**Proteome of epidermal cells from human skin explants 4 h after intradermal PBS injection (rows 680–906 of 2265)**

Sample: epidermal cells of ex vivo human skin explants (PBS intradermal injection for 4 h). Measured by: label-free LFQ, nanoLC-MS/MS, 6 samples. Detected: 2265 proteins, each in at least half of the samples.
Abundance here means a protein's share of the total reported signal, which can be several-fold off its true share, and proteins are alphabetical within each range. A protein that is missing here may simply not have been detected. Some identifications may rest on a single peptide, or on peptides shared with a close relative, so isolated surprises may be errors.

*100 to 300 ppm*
gene,protein_id,name
ABHD14B,Q96IU4,Putative protein-lysine deacylase ABHD14B
ACAT2,Q9BWD1,"Acetyl-CoA acetyltransferase, cytosolic"
AK4,P27144,"Adenylate kinase 4, mitochondrial"
ALDH4A1,P30038,"Delta-1-pyrroline-5-carboxylate dehydrogenase, mitochondrial"
ANXA11,P50995,Annexin A11
APPL1,Q9UKG1,DCC-interacting protein 13-alpha
ARHGDIA,P52565,Rho GDP-dissociation inhibitor 1
ARL6IP5,O75915,PRA1 family protein 3
ATP6V1D,Q9Y5K8,V-type proton ATPase subunit D
C9,P02748,Complement component C9
CAMSAP3,Q9P1Y5,Calmodulin-regulated spectrin-associated protein 3
CASP1,P29466,Caspase-1
CD59,P13987,CD59 glycoprotein
CLIC3,O95833,Chloride intracellular channel protein 3
COPS3,Q9UNS2,COP9 signalosome complex subunit 3
CPVL,Q9H3G5,Probable serine carboxypeptidase CPVL
CSTF2/CSTF2T,P33240,Cleavage stimulation factor subunit 2
DDRGK1,Q96HY6,DDRGK domain-containing protein 1
DDX23,Q9BUQ8,Probable ATP-dependent RNA helicase DDX23
DDX3X/DDX3Y/DDX4,O00571,ATP-dependent RNA helicase DDX3X
DDX6,P26196,Probable ATP-dependent RNA helicase DDX6
EIF3E,P60228,Eukaryotic translation initiation factor 3 subunit E
EIF4B,P23588,Eukaryotic translation initiation factor 4B
ELAVL1,Q15717,ELAV-like protein 1
ELOB,Q15370,Elongin-B
ENDOU,P21128,Uridylate-specific endoribonuclease
ERO1A,Q96HE7,ERO1-like protein alpha
FAM83G,A6ND36,Protein FAM83G
FKBP1A,P62942,Peptidyl-prolyl cis-trans isomerase FKBP1A
GLO1,Q04760,Lactoylglutathione lyase
GMPS,P49915,GMP synthase [glutamine-hydrolyzing]
GNAI1,P63096,Guanine nucleotide-binding protein G(i) subunit alpha-1
GNAI2,P04899,Guanine nucleotide-binding protein G(i) subunit alpha-2
GOLGA3,Q08378,Golgin subfamily A member 3
GOLGB1,Q14789,Golgin subfamily B member 1
GOT1,P17174,"Aspartate aminotransferase, cytoplasmic"
GPC1,P35052,Glypican-1
HADH,Q16836,"Hydroxyacyl-coenzyme A dehydrogenase, mitochondrial"
HDHD3,Q9BSH5,Haloacid dehalogenase-like hydrolase domain-containing protein 3
HDLBP,Q00341,Vigilin
HNRNPC/HNRNPCL4/HNRNPCL1/…,P07910,Heterogeneous nuclear ribonucleoproteins C1/C2
HSD17B8,Q92506,(3R)-3-hydroxyacyl-CoA dehydrogenase
IDH3A,P50213,"Isocitrate dehydrogenase [NAD] subunit alpha, mitochondrial"
IGF2R,P11717,Cation-independent mannose-6-phosphate receptor
IKBKG,Q9Y6K9,NF-kappa-B essential modulator
IL1RN,P18510,Interleukin-1 receptor antagonist protein
IMPDH2,P12268,Inosine-5'-monophosphate dehydrogenase 2
ITGB4,P16144,Integrin beta-4
KRT77,Q7Z794,"Keratin, type II cytoskeletal 1b"
LEMD2,Q8NC56,LEM domain-containing protein 2
LMAN1,P49257,Protein ERGIC-53
LONP1,P36776,"Lon protease homolog, mitochondrial"
LRBA,P50851,Lipopolysaccharide-responsive and beige-like anchor protein
MAN2B1,O00754,Lysosomal alpha-mannosidase
MAPK3,P27361,Mitogen-activated protein kinase 3
MATR3,P43243,Matrin-3
MTA2,O94776,Metastasis-associated protein MTA2
MTHFD1,P11586,"C-1-tetrahydrofolate synthase, cytoplasmic"
NASP,P49321,Nuclear autoantigenic sperm protein
NIPSNAP1,Q9BPW8,Protein NipSnap homolog 1
PACSIN2,Q9UNF0,Protein kinase C and casein kinase substrate in neurons protein 2
PLRG1,O43660,Pleiotropic regulator 1
PPP1R14C,Q8TAE6,Protein phosphatase 1 regulatory subunit 14C
PRNP,P04156,Major prion protein
PRPF8,Q6P2Q9,Pre-mRNA-processing-splicing factor 8
PSAT1,Q9Y617,Phosphoserine aminotransferase
PSMA5,P28066,Proteasome subunit alpha type-5
PSMB1,P20618,Proteasome subunit beta type-1
PSMB8,P28062,Proteasome subunit beta type-8
RAB21,Q9UL25,Ras-related protein Rab-21
RAD21/RAD21L1,O60216,Double-strand-break repair protein rad21 homolog
RARS1,P54136,"Arginine--tRNA ligase, cytoplasmic"
RPL13A/RPL13AP3,P40429,Large ribosomal subunit protein uL13
RPL6,Q02878,Large ribosomal subunit protein eL6
RPS12,P25398,Small ribosomal subunit protein eS12
RPS16,P62249,Small ribosomal subunit protein uS9
SDC1,P18827,Syndecan-1
SEPTIN8,Q92599,Septin-8
SERPINB12,Q96P63,Serpin B12
SH3BP1,Q9Y3L3,SH3 domain-binding protein 1
SHMT2,P34897,"Serine hydroxymethyltransferase, mitochondrial"
SLC25A11,Q02978,Mitochondrial 2-oxoglutarate/malate carrier protein
SLC25A3,Q00325,Solute carrier family 25 member 3
SNX1,Q13596,Sorting nexin-1
SOD2,P04179,"Superoxide dismutase [Mn], mitochondrial"
SRPRB,Q9Y5M8,Signal recognition particle receptor subunit beta
SYTL1,Q8IYJ3,Synaptotagmin-like protein 1
THUMPD1,Q9NXG2,THUMP domain-containing protein 1
TMEM205,Q6UW68,Transmembrane protein 205
TOM1L2,Q6ZVM7,TOM1-like protein 2
TOMM70,O94826,Mitochondrial import receptor subunit TOM70
TPBG,Q13641,Trophoblast glycoprotein
TPT1,P13693,Translationally-controlled tumor protein
TRA2A,Q13595,Transformer-2 protein homolog alpha
TRIP6,Q15654,Thyroid receptor-interacting protein 6
UGGT1/UGGT2,Q9NYU2,UDP-glucose:glycoprotein glucosyltransferase 1
VDAC1,P21796,Non-selective voltage-gated ion channel VDAC1

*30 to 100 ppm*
gene_name,accession,description
ABCF1,Q8NE71,ATP-binding cassette sub-family F member 1
ABLIM1,O14639,Actin-binding LIM protein 1
ACSL1,P33121,Long-chain-fatty-acid--CoA ligase 1
ACTR1A,P61163,Alpha-centractin
ADAR,P55265,Double-stranded RNA-specific adenosine deaminase
ADD1/ADD2,P35611,Alpha-adducin
AHSA1,O95433,Activator of 90 kDa heat shock protein ATPase homolog 1
ALDH16A1,Q8IZ83,Aldehyde dehydrogenase family 16 member A1
ANK3,Q12955,Ankyrin-3
AP1B1,Q10567,AP-1 complex subunit beta-1
AP1G1,O43747,AP-1 complex subunit gamma-1
AP2A1,O95782,AP-2 complex subunit alpha-1
ARF6,P62330,ADP-ribosylation factor 6
ARFGAP2,Q8N6H7,ADP-ribosylation factor GTPase-activating protein 2
ATL3,Q6DD88,Atlastin-3
ATP2A2/ATP2A1,P16615,Sarcoplasmic/endoplasmic reticulum calcium ATPase 2
BLMH,Q13867,Bleomycin hydrolase
CACNA2D1/CACNA2D2,P54289,Voltage-dependent calcium channel subunit alpha-2/delta-1
CCS,O14618,Copper chaperone for superoxide dismutase
COASY,Q13057,Bifunctional coenzyme A synthase
COPB1,P53618,Coatomer subunit beta
COPG1,Q9Y678,Coatomer subunit gamma-1
COPS4,Q9BT78,COP9 signalosome complex subunit 4
COQ9,O75208,"Ubiquinone biosynthesis protein COQ9, mitochondrial"
COX4I1,P13073,"Cytochrome c oxidase subunit 4 isoform 1, mitochondrial"
CPOX,P36551,"Oxygen-dependent coproporphyrinogen-III oxidase, mitochondrial"
CSNK1A1/CSNK1A1L,P48729,Casein kinase I isoform alpha
DBNL,Q9UJU6,Drebrin-like protein
DCAKD,Q8WVC6,Dephospho-CoA kinase domain-containing protein
DDB2,Q92466,DNA damage-binding protein 2
DEGS1,O15121,Sphingolipid delta(4)-desaturase DES1
DHRS1,Q96LJ7,Dehydrogenase/reductase SDR family member 1
DIP2B/DIP2A,Q9P265,Disco-interacting protein 2 homolog B
DOHH,Q9BU89,Deoxyhypusine hydroxylase
DUSP23,Q9BVJ7,Dual specificity protein phosphatase 23
ECH1,Q13011,"Delta(3,5)-Delta(2,4)-dienoyl-CoA isomerase, mitochondrial"
EHD4,Q9H223,EH domain-containing protein 4
EIF3K,Q9UBQ5,Eukaryotic translation initiation factor 3 subunit K
EIF5B,O60841,Eukaryotic translation initiation factor 5B
EPHX2,P34913,Bifunctional epoxide hydrolase 2
ERC1/ERC2,Q8IUD2,ELKS/Rab6-interacting/CAST family member 1
ERH,P84090,Enhancer of rudimentary homolog
ETF1,P62495,Eukaryotic peptide chain release factor subunit 1
ETFDH,Q16134,"Electron transfer flavoprotein-ubiquinone oxidoreductase, mitochondrial"
FAM83B,Q5T0W9,Protein FAM83B
FBLL1,A6NHQ2,RNA 2'-O-methyltransferase FBLL1
FDPS,P14324,Farnesyl pyrophosphate synthase
FNTA,P49354,Protein farnesyltransferase/geranylgeranyltransferase type-1 subunit alpha
GPS1,Q13098,COP9 signalosome complex subunit 1
GSTO1,P78417,Glutathione S-transferase omega-1
GSTT1,P30711,Glutathione S-transferase theta-1
GTF2I/GTF2IRD2/GTF2IRD2B,P78347,General transcription factor II-I
HACD3,Q9P035,Very-long-chain (3R)-3-hydroxyacyl-CoA dehydratase 3
HMG20A,Q9NP66,High mobility group protein 20A
HPX,P02790,Hemopexin
HSDL2,Q6YN16,Hydroxysteroid dehydrogenase-like protein 2
HSPA4L,O95757,Heat shock 70 kDa protein 4L
HYOU1,Q9Y4L1,Hypoxia up-regulated protein 1
IARS2,Q9NSE4,"Isoleucine--tRNA ligase, mitochondrial"
ILVBL,A1L0T0,2-hydroxyacyl-CoA lyase 2
IPO5,O00410,Importin-5
LAP3,P28838,Cytosol aminopeptidase
LMAN2,Q12907,Vesicular integral-membrane protein VIP36
LRP1,Q07954,Prolow-density lipoprotein receptor-related protein 1
LRRFIP1,Q32MZ4,Leucine-rich repeat flightless-interacting protein 1
MAL2,Q969L2,Protein MAL2
MAOA,P21397,Amine oxidase [flavin-containing] A
MAP1B,P46821,Microtubule-associated protein 1B
MAP4,P27816,Microtubule-associated protein 4
MCM3,P25205,DNA replication licensing factor MCM3
ME2,P23368,"NAD-dependent malic enzyme, mitochondrial"
MIA3,Q5JRA6,Transport and Golgi organization protein 1 homolog
MOV10,Q9HCE1,Helicase MOV-10
NCLN,Q969V3,BOS complex subunit NCLN
NDUFS8,O00217,"NADH dehydrogenase [ubiquinone] iron-sulfur protein 8, mitochondrial"
NPC1,O15118,NPC intracellular cholesterol transporter 1
PAXX,Q9BUH6,Protein PAXX
PBDC1,Q9BVG4,Protein PBDC1
PDCD10,Q9BUL8,Programmed cell death protein 10
PGD,P52209,"6-phosphogluconate dehydrogenase, decarboxylating"
PPM1A,P35813,Protein phosphatase 1A
PPP1R7,Q15435,Protein phosphatase 1 regulatory subunit 7
PREP,P48147,Prolyl endopeptidase
PRMT1,Q99873,Protein arginine N-methyltransferase 1
PSAP,P07602,Prosaposin
PSMC1,P62191,26S proteasome regulatory subunit 4
PSMD3,O43242,26S proteasome non-ATPase regulatory subunit 3
PTGR1,Q14914,Prostaglandin reductase 1
PTPN23,Q9H3S7,Tyrosine-protein phosphatase non-receptor type 23
PURA,Q00577,Transcriptional activator protein Pur-alpha
PYCARD,Q9ULZ3,Apoptosis-associated speck-like protein containing a CARD
RAB11B/RAB11A,Q15907,Ras-related protein Rab-11B
RAP1GDS1,P52306,Rap1 GTPase-GDP dissociation stimulator 1
RHOA/RHOC/RHOB,P61586,Transforming protein RhoA
RPS13,P62277,Small ribosomal subunit protein uS15
RRAGA/RRAGB,Q7L523,Ras-related GTP-binding protein A
S100A11,P31949,Protein S100-A11
SARS1,P49591,"Serine--tRNA ligase, cytoplasmic"
SART3,Q15020,"Spliceosome associated factor 3, U4/U6 recycling protein"
SERPINH1,P50454,Serpin H1
SFXN1,Q9H9B4,Sideroflexin-1
SFXN3,Q9BWM7,Sideroflexin-3
SGSH,P51688,N-sulphoglucosamine sulphohydrolase
SH3GLB1,Q9Y371,Endophilin-B1
SLAIN2,Q9P270,SLAIN motif-containing protein 2
SLC25A24,Q6NUK1,Mitochondrial adenyl nucleotide antiporter SLC25A24
SLIRP,Q9GZT3,"SRA stem-loop-interacting RNA-binding protein, mitochondrial"
SMC1A,Q14683,Structural maintenance of chromosomes protein 1A
SNRPD3,P62318,Small nuclear ribonucleoprotein Sm D3
SSR1,P43307,Translocon-associated protein subunit alpha
STX12,Q86Y82,Syntaxin-12
SUN2,Q9UH99,SUN domain-containing protein 2
TBC1D17,Q9HA65,TBC1 domain family member 17
TBC1D4/TBC1D1,O60343,TBC1 domain family member 4
TERF2IP,Q9NYB0,Telomeric repeat-binding factor 2-interacting protein 1
TIMM13,Q9Y5L4,Mitochondrial import inner membrane translocase subunit Tim13
TKFC,Q3LXA3,Triokinase/FMN cyclase
TMEM43,Q9BTV4,Transmembrane protein 43
TPD52,P55327,Tumor protein D52
TXNDC5,Q8NBS9,Thioredoxin domain-containing protein 5
TYMP,P19971,Thymidine phosphorylase
UBA2,Q9UBT2,SUMO-activating enzyme subunit 2
UBE2O,Q9C0C9,(E3-independent) E2 ubiquitin-conjugating enzyme
UBTF,P17480,Nucleolar transcription factor 1
UPF1,Q92900,Regulator of nonsense transcripts 1
USP15,Q9Y4E8,Ubiquitin carboxyl-terminal hydrolase 15
VPS26B,Q4G0F5,Vacuolar protein sorting-associated protein 26B
VPS28,Q9UK41,Vacuolar protein sorting-associated protein 28 homolog
VTI1B,Q9UEU0,Vesicle transport through interaction with t-SNAREs homolog 1B
ZBTB7B,O15156,Zinc finger and BTB domain-containing protein 7B